Title: Caenorhabditis elegans unc-49, Ionotropic GABA receptor subunit UNC-49B.3

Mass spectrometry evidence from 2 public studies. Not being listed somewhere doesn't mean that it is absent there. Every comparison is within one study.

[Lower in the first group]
cisplatin (300 ug/ml, 6 h) vs untreated — 1-day-old adult Caenorhabditis elegans wild-type worms — 1.7x (n=4)

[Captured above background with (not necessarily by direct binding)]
SUTU-7::TurboID pull-down vs SEC-61.B TurboID control — streptavidin pull-downs of biotinylated proteins from whole L4/young adult Caenorhabditis elegans MP3 strain — quantified only in SUTU-7 bait (n=3)
SUTU-7::TurboID pull-down in maco-1 mutant vs SEC-61.B TurboID control — streptavidin pull-downs of biotinylated proteins from whole L4/young adult Caenorhabditis elegans MP3 strain — quantified only in SUTU-7 in maco-1 mutant (n=3)